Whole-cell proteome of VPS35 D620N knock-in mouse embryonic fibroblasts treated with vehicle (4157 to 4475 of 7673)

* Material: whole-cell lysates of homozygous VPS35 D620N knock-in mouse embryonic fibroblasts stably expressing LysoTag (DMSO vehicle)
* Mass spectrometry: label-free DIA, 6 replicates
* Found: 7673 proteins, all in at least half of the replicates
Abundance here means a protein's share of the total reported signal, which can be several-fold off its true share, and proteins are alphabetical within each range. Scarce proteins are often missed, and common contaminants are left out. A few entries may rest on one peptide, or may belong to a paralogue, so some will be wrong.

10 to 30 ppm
Mitochondrial potassium channel ATP-binding subunit (Abcb8); Abl interactor 2 (Abi2); Actin-binding LIM protein 1 (Ablim1); Actin-related protein 6 (Actr6); Adenosine deaminase (Ada); Adhesion G protein-coupled receptor A2 (Adgra2); All-trans-retinol dehydrogenase [NAD(+)] ADH7 (Adh7); ADP-ribosylhydrolase ARH3 (Adprs); Adenylate kinase isoenzyme 5 (Ak5).
Proline-rich AKT1 substrate 1 (Akt1s1); Chitobiosyldiphosphodolichol beta-mannosyltransferase (Alg1); UDP-N-acetylglucosamine transferase subunit ALG14 (Alg14); Dolichyl pyrophosphate Man9GlcNAc2 alpha-1,3-glucosyltransferase (Alg6); Angiomotin-like protein 2 (Amotl2); Ankyrin repeat domain-containing protein 46 (Ankrd46); Gamma-secretase subunit APH-1A (Aph1a); Rho GTPase-activating protein 10 (Arhgap10); Rho GTPase-activating protein 29 (Arhgap29).
ADP-ribosylation factor-like protein 6-interacting protein 4 (Arl6ip4); Arf-GAP with SH3 domain, ANK repeat and PH domain-containing protein 2 (Asap2); Activating signal cointegrator 1 complex subunit 1 (Ascc1); Activating transcription factor 7-interacting protein 1 (Atf7ip); Copper transport protein ATOX1 (Atox1); Polyamine-transporting ATPase 13A3 (Atp13a3); Calcium-transporting ATPase type 2C member 1 (Atp2c1); ATP synthase subunit C lysine N-methyltransferase (Atpsckmt); Ataxin-1-like (Atxn1l).
Beta-1,4-glucuronyltransferase 1 (B4gat1); BET1 homolog (Bet1); Flavin reductase (NADPH) (Blvrb); Bone morphogenetic protein 1 (Bmp1); Bone morphogenetic protein receptor type-2 (Bmpr2); Cullin-associated NEDD8-dissociated protein 2 (Cand2); Soluble calcium-activated nucleotidase 1 (Cant1); E3 ubiquitin-protein ligase Hakai (Cbll1); Coiled-coil domain-containing protein 9 (Ccdc9).
Coiled-coil domain-containing protein 93 (Ccdc93); G1/S-specific cyclin-D1 (Ccnd1); T-complex protein 1 subunit zeta-2 (Cct6b); Translation initiation factor eIF2 assembly protein (Cdc123); Cell division cycle protein 27 homolog (Cdc27); Histone H3-like centromeric protein A (Cenpa); Centromere-associated protein E (Cenpe); Centrosomal protein of 131 kDa (Cep131); Centrosomal protein of 170 kDa protein B (Cep170b).
Centrosome-associated protein 350 (Cep350); Ceramide synthase 4 (Cers4); Ceramide transfer protein (Cert1); Cilia- and flagella-associated protein 36 (Cfap36); Charged multivesicular body protein 6 (Chmp6); Carbohydrate sulfotransferase 14 (Chst14); Chondroitin sulfate synthase 1 (Chsy1); Chromosome transmission fidelity protein 18 homolog (Chtf18); Creatine kinase B-type (Ckb).
Polyribonucleotide 5'-hydroxyl-kinase Clp1 (Clp1); Citramalyl-CoA lyase, mitochondrial (Clybl); Cordon-bleu protein-like 1 (Cobll1); Conserved oligomeric Golgi complex subunit 4 (Cog4); COMM domain-containing protein 5 (Commd5); Protoheme IX farnesyltransferase, mitochondrial (Cox10); Copine-2 (Cpne2); Protein cereblon (Crbn); Cysteine sulfinic acid decarboxylase (Csad).
Casein kinase I isoform epsilon (Csnk1e); Putative ATP-dependent RNA helicase Pl10 (D1Pas1); Probable ATP-dependent RNA helicase DDX28 (Ddx28); Diacylglycerol O-acyltransferase 1 (Dgat1); Disco-interacting protein 2 homolog A (Dip2a); Disks large-associated protein 5 (Dlgap5); DNA (cytosine-5)-methyltransferase 3A (Dnmt3a); Dual specificity protein phosphatase 3 (Dusp3); Protein ecdysoneless homolog (Ecd).
Selenocysteine-specific elongation factor (Eefsec); Early growth response protein 1 (Egr1); Embigin (Emb); Enolase-phosphatase E1 (Enoph1); EGF domain-specific O-linked N-acetylglucosamine transferase (Eogt); Epsin-2 (Epn2); Epidermal growth factor receptor kinase substrate 8-like protein 2 (Eps8l2); Receptor tyrosine-protein kinase erbB-2 (Erbb2); General transcription and DNA repair factor IIH helicase/translocase subunit XPB (Ercc3).
Exonuclease 1 (Exo1); Exocyst complex component 8 (Exoc8); Protein FAM107B (Fam107b); Serine protease FAM111A (Fam111a); Constitutive coactivator of PPAR-gamma-like protein 2 (Fam120c); Protein FAM32A (Fam32a); Protein FAM3A (Fam3a); Protein FAM76B (Fam76b); FAST kinase domain-containing protein 5, mitochondrial (Fastkd5).
F-box only protein 3 (Fbxo3); IgG receptor FcRn large subunit p51 (Fcgrt); Fibroblast growth factor receptor 2 (Fgfr2); Fibromodulin (Fmod); Fos-related antigen 2 (Fosl2); Forkhead box protein P4 (Foxp4); FERM domain-containing protein 6 (Frmd6); FERM domain-containing protein 8 (Frmd8); Gamma-aminobutyric acid receptor-associated protein-like 2 (Gabarapl2).
GA-binding protein alpha chain (Gabpa); Ribosome-releasing factor 2, mitochondrial (Gfm2); Gamma-glutamyl hydrolase (Ggh); D-glucuronyl C5-epimerase (Glce); Integral membrane protein GPR180 (Gpr180); Golgi pH regulator (Gpr89); G protein-coupled receptor kinase 6 (Grk6); Metabotropic glutamate receptor 1 (Grm1); Eukaryotic peptide chain release factor GTP-binding subunit ERF3B (Gspt2).
Glucoside xylosyltransferase 1 (Gxylt1); Glycogen [starch] synthase, muscle (Gys1); HEAT repeat-containing protein 5A (Heatr5a); E3 ubiquitin-protein ligase HECTD3 (Hectd3); Protein-cysteine N-palmitoyltransferase HHAT (Hhat); Inactive hydroxysteroid dehydrogenase-like protein 1 (Hsdl1); Hydroxysteroid dehydrogenase-like protein 2 (Hsdl2); Intraflagellar transport protein 140 homolog (Ift140); Intraflagellar transport protein 22 homolog (Ift22).
Interleukin-1 receptor antagonist protein (Il1rn); Protein IMPACT (Impact); Inositol polyphosphate-5-phosphatase A (Inpp5a); Integrator complex subunit 6 (Ints6); Integrin alpha-1 (Itga1); Intersectin-2 (Itsn2); Tyrosine-protein kinase JAK3 (Jak3); Keratocan (Kera); Kinesin-like protein KIF16B (Kif16b).
Krueppel-like factor 13 (Klf13); Kelch-like protein 26 (Klhl26); Lysine-rich nucleolar protein 1 (Knop1); Kinetochore-associated protein 1 (Kntc1); LanC-like protein 2 (Lancl2); Layilin (Layn); Lipoyl synthase, mitochondrial (Lias); Lipase maturation factor 1 (Lmf1); Lysophospholipid acyltransferase LPCAT4 (Lpcat4).
Leucine-rich repeat-containing protein 1 (Lrrc1); Leucine-rich repeat-containing protein 41 (Lrrc41); Leucine-rich repeat-containing protein 57 (Lrrc57); Volume-regulated anion channel subunit LRRC8D (Lrrc8d); Leucine-rich repeat and WD repeat-containing protein 1 (LRWD1); Protein LZIC (Lzic); Leucine zipper putative tumor suppressor 2 (Lzts2); Transcription factor MafG (Mafg); Transcription factor MafK (Mafk).
Microtubule-associated protein 1 light chain 3 alpha (Map1lc3a); Methionine--tRNA ligase, mitochondrial (Mars2); Mediator of RNA polymerase II transcription subunit 12 (Med12); Mediator of RNA polymerase II transcription subunit 18 (Med18); Mediator of RNA polymerase II transcription subunit 4 (Med4); 7SK snRNA methylphosphate capping enzyme (Mepce); RNA-binding protein MEX3B (Mex3b); Sodium-dependent lysophosphatidylcholine symporter 1 (Mfsd2a); Ubiquitin carboxyl-terminal hydrolase MINDY-3 (Mindy3).
Mitochondrial intermediate peptidase (Mipep); Methylmalonic aciduria type A homolog, mitochondrial (Mmaa); Molybdenum cofactor biosynthesis protein 1 (Mocs1); Mitochondrial inner membrane protein Mpv17 (Mpv17); Large ribosomal subunit protein bL12m (Mrpl12); Large ribosomal subunit protein bL20m (Mrpl20); Large ribosomal subunit protein bL33m (Mrpl33); Large ribosomal subunit protein bL35m (Mrpl35); Large ribosomal subunit protein mL54 (Mrpl54).
NADH-ubiquinone oxidoreductase chain 3 (mt-Nd3); Methenyltetrahydrofolate synthase domain-containing protein (Mthfsd); Translation initiation factor IF-3, mitochondrial (Mtif3); Microtubule-associated tumor suppressor 1 homolog (Mtus1); Myomesin-1 (Myom1); NAD kinase 2, mitochondrial (Nadk2); NADH dehydrogenase [ubiquinone] 1 alpha subcomplex assembly factor 4 (Ndufaf4); Nectin-2 (Nectin2); E3 ubiquitin-protein ligase NEDD4-like (Nedd4l).
Serine/threonine-protein kinase Nek9 (Nek9); Nuclear factor of activated T-cells 5 (Nfat5); Nuclear factor NF-kappa-B p105 subunit (Nfkb1); Na(+)/H(+) exchange regulatory cofactor NHE-RF2 (Nherf2); Nuclear respiratory factor 1 (Nrf1); Nuclear speckle splicing regulatory protein 1 (Nsrp1); 5-cytosine rRNA methyltransferase NSUN4 (Nsun4); Origin recognition complex subunit 1 (Orc1); Deubiquitinase OTUD6B (Otud6b).
OTU domain-containing protein 7B (Otud7b); Protein kinase C and casein kinase II substrate protein 3 (Pacsin3); Serine/threonine-protein kinase PAK 3 (Pak3); Poly [ADP-ribose] polymerase 2 (Parp2); Retinal rod rhodopsin-sensitive cGMP 3',5'-cyclic phosphodiesterase subunit delta (Pde6d); PDZ and LIM domain protein 2 (Pdlim2); 3-phosphoinositide-dependent protein kinase 1 (Pdpk1); PDZ domain-containing protein 8 (Pdzd8); Astrocytic phosphoprotein PEA-15 (Pea15).
Peflin (Pef1); PHD and RING finger domain-containing protein 1 (Phrf1); Serine/threonine-protein kinase N1 (Pkn1); Pleckstrin homology domain-containing family A member 1 (Plekha1); Patatin-like phospholipase domain-containing protein 6 (Pnpla6); DNA polymerase delta subunit 3 (Pold3); DNA-directed RNA polymerases I, II, and III subunit RPABC2 (Polr2f); DNA-directed RNA polymerase III subunit RPC3 (Polr3c); DNA-directed RNA polymerase III subunit RPC6 (Polr3f).
RING-type E3 ubiquitin-protein ligase PPIL2 (Ppil2); Protein phosphatase 1B (Ppm1b); E3 ubiquitin-protein ligase PPP1R11 (Ppp1r11); RelA-associated inhibitor (Ppp1r13l); Serine/threonine-protein phosphatase 6 regulatory subunit 3 (Ppp6r3); Prolyl endopeptidase-like (Prepl); Serine/threonine-protein kinase D2 (Prkd2); Phosphoribosyl pyrophosphate synthase-associated protein 2 (Prpsap2); Paired mesoderm homeobox protein 1 (Prrx1).
PSME3-interacting protein (Psme3ip1); Proteasome inhibitor PI31 subunit (Psmf1); Proteasome assembly chaperone 3 (Psmg3); Protein-tyrosine kinase 2-beta (Ptk2b); Tyrosine-protein phosphatase non-receptor type 14 (Ptpn14); Receptor-type tyrosine-protein phosphatase mu (Ptprm); tRNA pseudouridine synthase-like 1 (Pusl1); Queuine tRNA-ribosyltransferase catalytic subunit 1 (Qtrt1); Queuine tRNA-ribosyltransferase accessory subunit 2 (Qtrt2).
Ras-related protein Rab-24 (Rab24); RalA-binding protein 1 (Ralbp1); Ran-binding protein 10 (Ranbp10); RNA-binding motif protein, X chromosome (Rbmx); RNA-binding motif protein, X-linked 2 (Rbmx2); CAAX prenyl protease 2 (Rce1); RalBP1-associated Eps domain-containing protein 1 (Reps1); Retroelement silencing factor 1 (Resf1); DNA-binding protein Rfx5 (Rfx5).
Regulator of G-protein signaling 19 (Rgs19); Rhomboid-related protein 4 (Rhbdd1); Inactive rhomboid protein 1 (Rhbdf1); Rho-related GTP-binding protein RhoB (Rhob); Rho-related BTB domain-containing protein 3 (Rhobtb3); Chaperone Ric-8A (Ric8a); Ras and Rab interactor 1 (Rin1); Ribonuclease H2 subunit B (Rnaseh2b); RNA-binding protein Ro60 (RO60).
Ribose-5-phosphate isomerase (Rpia); RUS family member 1 (Rusf1); Histone deacetylase complex subunit SAP130 (Sap130); Sterol regulatory element-binding protein cleavage-activating protein (Scap); Secernin-2 (Scrn2); SCY1-like protein 2 (Scyl2); Syndecan-2 (Sdc2); Septin-6 (Septin6); SH3 domain-binding protein 4 (Sh3bp4).
Protein SHQ1 homolog (Shq1); Solute carrier family 15 member 4 (Slc15a4); UDP-galactose translocator (Slc35a2); Solute carrier family 35 member F6 (Slc35f6); Solute carrier family 38 member 10 (Slc38a10); Zinc transporter ZIP10 (Slc39a10); Sodium- and chloride-dependent glycine transporter 1 (Slc6a9); Probable RNA polymerase II nuclear localization protein SLC7A6OS (Slc7a6os); Slit homolog 3 protein (Slit3).
SWI/SNF-related matrix-associated actin-dependent regulator of chromatin subfamily D member 3 (Smarcd3); Serine/threonine-protein kinase SMG1 (Smg1); Spermine synthase (Sms); Histone-lysine N-methyltransferase SMYD3 (Smyd3); Signal transducing adapter molecule 1 (Stam); StAR-related lipid transfer protein 13 (Stard13); STING ER exit protein (Steep1); Serine/threonine-protein kinase 10 (Stk10); Stonin-1 (Ston1).
SUZ RNA-binding domain-containing (Szrd1); Transcription initiation factor TFIID subunit 2 (Taf2); TAF5-like RNA polymerase II p300/CBP-associated factor-associated factor 65 kDa subunit 5L (Taf5l); Protein TASOR (Tasor); Protein TASOR 2 (Tasor2); Serine/threonine-protein kinase TBK1 (Tbk1); T-box transcription factor TBX15 (Tbx15); Transcription factor E2-alpha (Tcf3); Transcription elongation factor, mitochondrial (Tefm).
Poly(A) RNA polymerase GLD2 (Tent2); Thrombospondin-3 (Thbs3); Mitochondrial import inner membrane translocase subunit Tim17-A (Timm17a); Bax inhibitor 1 (Tmbim6); Transmembrane protein 119 (Tmem119); Transmembrane protein 205 (Tmem205); Transmembrane protein 50A (Tmem50a); Tumor necrosis factor receptor superfamily member 10B (Tnfrsf10b); Torsin-1A (Tor1a).
TraB domain-containing protein (Trabd); Trafficking protein particle complex subunit 11 (Trappc11); Trafficking protein particle complex subunit 2-like protein (Trappc2l); Trafficking protein particle complex subunit 4 (Trappc4); Tripartite motif-containing protein 3 (Trim3); Cdc42-interacting protein 4 (Trip10); Polyglutamylase complex subunit TTLL1 (Ttll1); Protein tweety homolog 3 (Ttyh3); Gamma-tubulin complex component 3 (Tubgcp3).
Dolichyl-diphosphooligosaccharide--protein glycosyltransferase subunit TUSC3 (Tusc3); Twinfilin-2 (Twf2); Thioredoxin-interacting protein (Txnip); UDP-N-acetylhexosamine pyrophosphorylase (Uap1); UBX domain-containing protein 7 (Ubxn7); Ubiquitin-conjugating enzyme E2 variant 3 (Uevld); E3 ubiquitin-protein ligase UHRF2 (Uhrf2); Cytochrome b-c1 complex subunit 10 (Uqcr11); Ubiquitin carboxyl-terminal hydrolase 16 (Usp16).
Ubiquitin carboxyl-terminal hydrolase 19 (Usp19); Vacuolar protein sorting-associated protein 28 homolog (Vps28); Vacuolar protein sorting-associated protein 51 homolog (Vps51); V-set and immunoglobulin domain-containing protein 10 (Vsig10); WD repeat-containing protein 55 (Wdr55); WW domain-containing oxidoreductase (Wwox); YEATS domain-containing protein 2 (Yeats2); YTH domain-containing protein 1 (Ythdc1); 3'-5' RNA helicase YTHDC2 (Ythdc2).
Transcriptional repressor protein YY1 (Yy1); Zinc finger CCHC domain-containing protein 17 (Zcchc17); Zinc finger CCHC domain-containing protein 24 (Zcchc24); Palmitoyltransferase ZDHHC3 (Zdhhc3); Zinc finger X-chromosomal protein (Zfx); Zinc finger protein 281 (Znf281); Zinc finger protein 592 (Znf592); E3 ubiquitin-protein ligase ZNF598 (Znf598); Zinc finger protein 687 (Znf687).
Zinc finger protein 787 (Znf787); Zinc finger protein 830 (Znf830); Box C/D snoRNA protein 1 (Znhit6); Zinc finger SWIM domain-containing protein 8 (Zswim8).